## Ribosomal protein uL30-like (RPL7L1), Homo sapiens (entries 1 to 260 of 782)

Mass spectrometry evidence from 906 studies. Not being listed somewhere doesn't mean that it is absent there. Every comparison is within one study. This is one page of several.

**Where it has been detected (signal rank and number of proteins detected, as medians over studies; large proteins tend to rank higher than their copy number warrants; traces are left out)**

* exocrine pancreas parenchyma  #570 of 5900 (1 study)
* RCC4 cells  #610 of 6300 (1 study)
* OV231 cells  #690 of 7200 (1 study)
* PSN1 cells  #800 of 8900 (1 study)
* PEO1 cells  #770 of 6300 (1 study)
* SK-MEL-147 cells  #890 of 8000 (1 study)
* cultured breast cell line  #830 of 6900 (1 study)
* NCI-H292 cells  #770 of 6000 (1 study)
* KYSE-270 cells  #920 of 8300 (1 study)
* BLM cells  #920 of 7700 (1 study)
* Flp-In T-REx 293 cells  #1000 of 8300 (1 study)
* OCI cells  #570 of 2600 (1 study)
* MDA-MB-231-LM2 cells  #880 of 5600 (1 study)
* SU.86.86 cells  #1100 of 7900 (1 study)
* diffuse intrinsic pontine glioma cells  #620 of 2600 (1 study)
* ChiPS4 cells  #750 of 3900 (1 study)
* HMC3 cells  #1100 of 8100 (2 studies, 980 to 1200)
* EGI-1 cells  #930 of 5800 (1 study)
* HEK293 Flp-In cells  #1100 of 8400 (1 study)
* SUM159PT cells  #950 of 5600 (5 studies, 870 to 2700)
* SK-N-BE(2)-C cells  #900 of 4700 (1 study)
* CHP-212 cells  #580 of 1900 (1 study)
* Flp-In 293 cells  #1200 of 7700 (1 study)
* N/TERT-1 keratinocytes  #1100 of 6900 (1 study)
* T-REx-293 cells  #1200 of 7100 (2 studies, 1100 to 1200)
* cultured cancer cells  #1300 of 8300 (1 study)
* OVCAR-3 cells  #1300 of 8700 (2 studies, 980 to 1700)
* NCI-H660 cells  #1400 of 9500 (1 study)
* LS174T cells  #1100 of 6000 (1 study)
* induced pluripotent stem cells  #1300 of 7500 (16 studies, middle half 1000 to 2100)
* MOLM-13 cells  #1100 of 5800 (3 studies, 1100 to 2100)
* SK-N-BE(2) cells (Homo sapiens with Human alphaherpesvirus 3)  #1100 of 5600 (1 study)
* olfactory neuroepithelial cells  #800 of 2900 (1 study)
* trophectoderm-like cells  #1400 of 8600 (1 study)
* RD cells  #1300 of 7700 (2 studies)
* A549-ACE2 cells (Homo sapiens with Severe acute respiratory syndrome-related coronavirus)  #1100 of 5700 (1 study)
* 293T cells (Homo sapiens with Severe acute respiratory syndrome coronavirus 2)  #1300 of 7600 (1 study)
* OMM2.3 cells  #880 of 3300 (1 study)
* Merkel cell carcinoma xenograft tumor (Homo sapiens with Mus musculus)  #1600 of 11000 (1 study)
* H460 cells  #1100 of 4800 (2 studies, 720 to 1400)
* glioma stem cells  #1300 of 7000 (3 studies, 980 to 1500)
* NCI-H1975 cells  #1400 of 7900 (1 study)
* Calu-3 cells  #1400 of 7400 (2 studies, 1200 to 1600)
* LUHMES cells  #1100 of 4700 (2 studies, 940 to 1300)
* HMy2.C1R cells  #1400 of 7700 (1 study)
* LNCaP cells  #1300 of 6100 (6 studies, 860 to 2300)
* pancreatic cancer cells  #1300 of 6300 (3 studies, 710 to 1900)
* CuFi-5 cells  #1000 of 3700 (1 study)
* prostate cancer cells  #1400 of 7100 (3 studies, 940 to 2300)
* U-87 MG cells  #1400 of 7400 (3 studies, 1000 to 3000)
* MEG-01 cells  #1400 of 7300 (2 studies, 1300 to 1500)
* SK-MEL-2 cells  #1300 of 6600 (1 study)
* VL-17A cells  #1300 of 6100 (1 study)
* OVCAR-8 cells  #1300 of 6000 (3 studies, 1200 to 3700)
* prostate tumor orthograft (Homo sapiens with Mus musculus)  #910 of 3000 (1 study)
* 1321N1 cells  #1700 of 11000 (1 study)
* MIA PaCa-2 cells  #1300 of 6100 (9 studies, middle half 950 to 1400)
* UMRC-2 cells  #830 of 2400 (1 study)
* HEK293 cells  #1300 of 6000 (44 studies, middle half 1100 to 1700)
* Huh7 cells (Homo sapiens with Severe acute respiratory syndrome coronavirus 2)  #1300 of 5900 (2 studies)
* colon cancer cells  #1300 of 6100 (1 study)
* BT-474 cells  #1500 of 7700 (2 studies)
* JeKo-1 cells  #1300 of 5500 (1 study)
* HAP1 cells  #1500 of 7000 (12 studies, middle half 1100 to 1600)
* ACH-3P cells  #910 of 2600 (1 study)
* MelJuSo cells  #1300 of 5000 (2 studies, 1200 to 1400)
* OCI-AML2 cells  #1300 of 5200 (2 studies, 1000 to 1600)
* SK-HEP-1 cells  #1100 of 3600 (1 study)
* A549 cells (Homo sapiens with Human adenovirus C serotype 5)  #1400 of 5600 (1 study)
* SW620 cells  #1500 of 6500 (5 studies, 1200 to 3400)
* SK-BR-3 cells  #1400 of 5600 (3 studies, 1200 to 3000)
* blastocyst  #1400 of 5800 (1 study)
* QBI-293 cells  #1500 of 7000 (1 study)
* 293T cells  #1300 of 5400 (2 studies, 1300 to 1400)
* SK-MEL-28 cells  #1500 of 7000 (2 studies, 1100 to 2000)
* LS1034 cells  #1600 of 7900 (1 study)
* HepG2 cells  #1500 of 6700 (17 studies, middle half 1200 to 1900)
* NCI-H2030 cells  #1400 of 5600 (2 studies, 1100 to 1700)
* MCF10A cells  #1500 of 6800 (6 studies, 860 to 1900)
* RKO cells  #1400 of 5200 (9 studies, middle half 1200 to 1700)
* embryonic stem cells  #1600 of 7100 (6 studies, 720 to 3700)
* SK-MEL-239 cells  #1300 of 4700 (1 study)
* TT cells  #1700 of 8100 (1 study)
* MO3.13 cells  #940 of 2400 (2 studies, 630 to 1200)
* aortic smooth muscle cells  #1400 of 5300 (1 study)
* PLB-985 cells  #1500 of 5900 (1 study)
* SD-1 cells  #1500 of 5700 (1 study)
* Calu-3 cells (Homo sapiens with Severe acute respiratory syndrome coronavirus 2)  #1700 of 7400 (4 studies, 1600 to 2100)
* Kasumi-1 cells  #1400 of 5200 (2 studies, 1400 to 1500)
* OV81.2 cells  #1700 of 7200 (1 study)
* A431 cells  #1700 of 7900 (3 studies, 1100 to 2800)
* HEK293T cells  #1500 of 5500 (35 studies, middle half 940 to 2000)
* GP2d cells  #1600 of 6200 (1 study)
* neural progenitor cells  #1700 of 7300 (3 studies, 810 to 2000)
* HD-MB03 cells  #1300 of 4300 (2 studies)
* AMO-1 cells  #1200 of 3900 (2 studies, 690 to 1800)
* SKOV3-IP1 cells  #1600 of 6300 (1 study)
* iPSC-derived macrophages  #1900 of 9100 (1 study)
* BE(2)-C cells  #1500 of 5400 (2 studies, 990 to 2000)
* A549 cells (Homo sapiens with Influenza A virus)  #1700 of 7100 (4 studies, 1300 to 2500)
* A549-ACE2 cells  #1500 of 5700 (3 studies, 1000 to 1800)
* imBMEP-A cells  #1200 of 3500 (1 study)
* OCI-AML3 cells  #1300 of 4300 (3 studies, 870 to 1700)
* skin tumor  #1600 of 6500 (1 study)
* KG-1 cells  #1600 of 6000 (1 study)
* iPSC-derived cardiomyocyte differentiation culture  #1300 of 4400 (1 study)
* OMM2.5 cells  #1200 of 3400 (1 study)
* urothelial tumoroids  #1300 of 3800 (1 study)
* iPSC-derived endothelial cells  #1700 of 6700 (1 study)
* A549-ACE2 cells (Homo sapiens with Severe acute respiratory syndrome coronavirus 2)  #1600 of 5700 (3 studies, 1100 to 2000)
* ML-2 cells  #1600 of 5800 (1 study)
* iPS cells  #1300 of 3800 (4 studies, 1100 to 1500)
* AC16 cells (Homo sapiens with Severe acute respiratory syndrome coronavirus 2)  #1400 of 4400 (1 study)
* HT-1080 cells  #1500 of 5000 (5 studies, 1100 to 1900)
* A431/CCKBR cells  #1200 of 3500 (1 study)
* HCT116 cells  #1500 of 5400 (32 studies, middle half 1300 to 1800)
* renal proximal tubular epithelial cells (Homo sapiens with BK polyomavirus)  #1800 of 7500 (1 study)
* U937 cells  #1500 of 4900 (5 studies, 1100 to 3200)
* fibroblasts (Homo sapiens with Human betaherpesvirus 5)  #1800 of 6900 (1 study)
* urothelial cells (Homo sapiens with BK polyomavirus)  #1800 of 7500 (1 study)
* MEL202 R625G-DEG cells  #1900 of 7900 (1 study)
* renal proximal tubular epithelial cells  #1800 of 7500 (1 study)
* SKM-1 cells  #1600 of 6000 (1 study)
* HUVEC  #1800 of 7500 (4 studies, 1500 to 2800)
* RH36 cells  #1400 of 4300 (1 study)
* A375R cells  #1600 of 5600 (1 study)
* H441 cells  #1900 of 7600 (3 studies, 1600 to 2600)
* Huh7 cells  #1800 of 7200 (11 studies, middle half 1300 to 2400)
* giant cell tumor of bone cells  #1800 of 7000 (1 study)
* liver sinusoidal endothelial cells  #1800 of 6800 (1 study)
* KM12 cells  #1600 of 5500 (2 studies, 510 to 2700)
* H1792 cells  #1200 of 2900 (1 study)
* EOL-1 cells  #1700 of 5900 (1 study)
* MM6 cells  #1700 of 5900 (1 study)
* HL-60 cells  #1600 of 5400 (5 studies, 1100 to 2300)
* AML blasts  #1700 of 5800 (2 studies, 1200 to 2100)
* TIG-3 cells  #1800 of 6700 (1 study)
* SNU-387 cells  #1700 of 6300 (2 studies, 850 to 2600)
* HT-29 cells  #1900 of 7500 (5 studies, 790 to 2400)
* osteosarcoma cells  #1900 of 7100 (1 study)
* SIG-M5 cells  #1700 of 5800 (1 study)
* ERα-CALUX cells  #1500 of 4700 (1 study)
* RPTEC/TERT1 cells  #1400 of 4000 (1 study)
* HSC-6 cells  #1300 of 3200 (1 study)
* UM-UC-3 cells  #1400 of 4100 (2 studies, 1200 to 1700)
* cholangiocytes  #1900 of 7500 (1 study)
* bone marrow mesenchymal stem cells  #1900 of 7100 (1 study)
* urothelial cells  #1900 of 7500 (1 study)
* C3A cells  #1300 of 3400 (1 study)
* hESC-derived organoids  #1900 of 7200 (1 study)
* THP-1 cells (Homo sapiens with Semliki Forest virus)  #1600 of 4900 (1 study)
* low-grade serous ovarian carcinoma cell lines  #1700 of 5500 (1 study)
* NCI-H1568 cells  #1900 of 7200 (1 study)
* pluripotent stem cells  #1700 of 5600 (1 study)
* A549 cells  #1800 of 6300 (26 studies, middle half 1500 to 2700)
* iPSC-derived neurons  #1900 of 6800 (6 studies, 550 to 4400)
* Panc-1 cells  #1900 of 6600 (5 studies, 1200 to 2800)
* ES-2 cells  #1600 of 4800 (1 study)
* triple-negative breast cancer cells  #1100 of 2300 (1 study)
* Jurkat cells  #1800 of 6200 (17 studies, middle half 1200 to 3000)
* SW1990 cells  #1900 of 7000 (1 study)
* iPSC-derived cardiac cells  #1900 of 6800 (1 study)
* A375 cells  #1800 of 5900 (14 studies, middle half 1300 to 2600)
* JHOC-5 cells  #1900 of 6900 (2 studies, 1300 to 2500)
* SH-SY5Y cells  #2000 of 7500 (11 studies, middle half 1800 to 2800)
* iPSC-derived midbrain progenitor cells  #1900 of 6700 (1 study)
* OCI-AML5 cells  #1800 of 5900 (1 study)
* SW1463 cells  #2200 of 8600 (1 study)
* THP-1 cells  #1700 of 5500 (14 studies, middle half 1000 to 1900)
* OE33 cells  #1600 of 4600 (2 studies, 1500 to 1700)
* HPNE cells  #1700 of 4900 (1 study)
* CD4+ T cells  #2100 of 7700 (2 studies, 720 to 3400)
* NCI-H23 cells  #1700 of 5400 (2 studies, 1500 to 1900)
* low-grade serous ovarian cancer cells  #1400 of 3400 (1 study)
* A673 cells  #1800 of 5900 (2 studies, 1600 to 2100)
* HUVEC-CS cells  #1800 of 5900 (1 study)
* 451Lu cells  #1500 of 4000 (1 study)
* UT-7 cells  #1800 of 5900 (1 study)
* kidney organoids  #1600 of 4200 (1 study)
* Ewing sarcoma xenograft tumors (Homo sapiens with Mus musculus)  #1800 of 5600 (1 study)
* RPMI-8226 cells  #1900 of 6200 (2 studies)
* cancer cell lines  #2000 of 6900 (2 studies, 2000 to 2100)
* MDA-MB-468 cells  #1900 of 6200 (4 studies, 1100 to 2900)
* IMR-90 cells  #2100 of 7500 (1 study)
* ME-1 cells  #1900 of 5800 (1 study)
* SEM cells  #2200 of 8100 (1 study)
* K562 cells  #1900 of 6200 (19 studies, middle half 1500 to 2300)
* urothelial tumor cells  #1500 of 3700 (1 study)
* MD55A3 cells  #2200 of 7700 (1 study)
* MCF-7 cells  #1800 of 5400 (25 studies, middle half 1400 to 2600)
* medulloblastoma  #2300 of 8200 (1 study)
* pancreatic stellate cells  #1600 of 4200 (1 study)
* Caco-2 cells  #1800 of 5200 (3 studies, 1700 to 3300)
* HEL cells  #1900 of 5500 (1 study)
* SCC-25 cells  #1400 of 3300 (1 study)
* LS180 cells  #2600 of 11000 (1 study)
* AGS cells  #1800 of 5300 (3 studies, 1700 to 2400)
* medulloblastoma tumor  #2300 of 8300 (1 study)
* Caco-2 cells (Homo sapiens with Severe acute respiratory syndrome coronavirus 2)  #1800 of 5100 (4 studies, 1800 to 3100)
* JSQ-3 cells  #1400 of 3300 (1 study)
* LNCaP AI cells  #2100 of 6700 (1 study)
* U2OS cells  #1800 of 5000 (19 studies, middle half 1300 to 2100)
* HCT-15 cells  #1900 of 5400 (1 study)
* SCaBER cells  #1900 of 5400 (1 study)
* Capan-2 cells  #1800 of 4900 (1 study)
* COR-L24 cells  #2400 of 8500 (1 study)
* tumor pericytes  #1900 of 5600 (1 study)
* iPSC-derived cardiomyocytes  #2000 of 6200 (5 studies, 1900 to 3200)
* limbal epithelial stem cells  #1700 of 4100 (1 study)
* H4 cells  #1900 of 5100 (1 study)
* Panc 10.05 cells  #1900 of 5500 (1 study)
* Huh1 cells  #2000 of 5900 (2 studies, 1600 to 2400)
* RS4;11 cells  #2000 of 5800 (1 study)
* WM239A cells  #2200 of 7200 (1 study)
* gastric cancer cell lines  #2300 of 7500 (1 study)
* SW480 cells  #2100 of 6700 (8 studies, middle half 1400 to 2700)
* Expi293F cells  #1500 of 3400 (1 study)
* patient-derived tumoroids  #2100 of 6600 (1 study)
* CD4+ CAR-T cells  #1900 of 5100 (1 study)
* T-ALL cells  #2300 of 7500 (1 study)
* NB4 cells  #1800 of 4900 (2 studies, 1800 to 1900)
* MDA-MB-435 cells  #1200 of 2000 (1 study)
* EA.hy926 cells  #2300 of 7900 (2 studies, 1200 to 3500)
* brain endothelial cells  #2400 of 8500 (1 study)
* HSMM-C3 cells  #1700 of 4100 (1 study)
* T24 cells  #2300 of 7700 (2 studies, 2200 to 2500)
* Huh7 cells (Homo sapiens with SARS coronavirus)  #2100 of 6500 (1 study)
* D283 Med cells  #2600 of 9600 (1 study)
* HEL92.1.7 cells  #2000 of 5800 (1 study)
* DLD-1 cells  #1700 of 4200 (8 studies, middle half 1500 to 1900)
* A549 cells (Homo sapiens with Influenza B virus)  #2000 of 5300 (1 study)
* SK-N-SH cells (Homo sapiens with Severe acute respiratory syndrome coronavirus 2)  #1800 of 4600 (1 study)
* kidney endothelial cells  #2500 of 8500 (1 study)
* umbilical vein endothelial cells  #2000 of 5600 (4 studies, 1400 to 2500)
* MV4-11 cells  #2100 of 6300 (6 studies, 1200 to 3800)
* BPH1 cells  #1100 of 1600 (1 study)
* KG-1a cells  #2100 of 6000 (1 study)
* A2780 cells  #2300 of 7300 (3 studies, 1300 to 3000)
* neuroblastoma cells  #1700 of 3800 (1 study)
* Huh7 cells (Homo sapiens with MERS coronavirus)  #2300 of 6900 (1 study)
* proximal tubular epithelial cells  #2200 of 6400 (1 study)
* HaCaT cells  #1900 of 4900 (6 studies, 640 to 2600)
* Mono-Mac-6 cells  #2100 of 6000 (1 study)
* dermal microvascular endothelial cells  #2200 of 6700 (2 studies, 1500 to 2900)
* LGG275 astrocytoma cells  #2000 of 5300 (1 study)
* DU145 cells  #2200 of 6200 (2 studies, 1500 to 2800)
* mesenchymal stem cells  #2200 of 6300 (3 studies, 1500 to 3700)
* VCaP cells  #2200 of 6300 (2 studies, 1900 to 2500)
* HGEK-16 gingival keratinocytes  #1500 of 3100 (1 study)
* double-positive cells  #2100 of 5800 (1 study)
* naive T cells  #2000 of 5400 (1 study)
* MDA-MB-231 cells  #1900 of 4700 (31 studies, middle half 1500 to 2300)
* UPMM3 cells  #1600 of 3200 (1 study)
* HepAD38 cells  #1800 of 4400 (1 study)
* GAMG cells  #2400 of 7000 (2 studies, 2300 to 2400)
* A549 cells (Homo sapiens with Simian adenovirus Y25 with Severe acute respiratory syndrome coronavirus 2)  #2300 of 6400 (1 study)
* breast tumor  #2100 of 5700 (2 studies, 1400 to 2900)
* leukemic stem/progenitor cells  #2500 of 7800 (1 study)
* LPS141 cells  #2300 of 6600 (1 study)
* DAOY cells  #2200 of 5900 (2 studies, 1800 to 2600)